**VIT_03s0180g00070 (Cyclase-like protein 2) in Vitis vinifera**

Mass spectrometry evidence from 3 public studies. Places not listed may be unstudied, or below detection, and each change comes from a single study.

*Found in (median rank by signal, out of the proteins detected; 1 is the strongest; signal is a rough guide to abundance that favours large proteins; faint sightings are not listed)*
- berry mesocarp | rank 3 of 1400 (1 study)
- leaf petiole (Vitis vinifera with Grapevine red blotch virus) | rank 9 of 4000 (1 study)
- leaf petiole | rank 11 of 3900 (1 study)
- berry skin (Vitis vinifera with Vitis berlandieri with Vitis riparia) | rank 11 of 1000 (1 study)
- berry skin | rank 24 of 1000 (1 study)
- berry skin (Vitis vinifera with Vitis labrusca) | rank 33 of 820 (1 study)
- young leaf | rank 120 of 2400 (1 study)
- young leaf (Vitis vinifera with Grapevine red blotch virus) | rank 130 of 2400 (1 study)
- leaf (Vitis vinifera with Grapevine red blotch virus) | rank 190 of 3000 (1 study)
- leaf | rank 220 of 2900 (1 study)

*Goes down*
- berry mesocarp of Niagara Rosada grapevine | veraison vs pre-veraison | 1.9x (n=3)
- berry mesocarp of Niagara Rosada grapevine | post-veraison vs pre-veraison | 4x (n=3)
- berry mesocarp of Niagara Rosada grapevine | post-veraison vs veraison | 2x (n=3)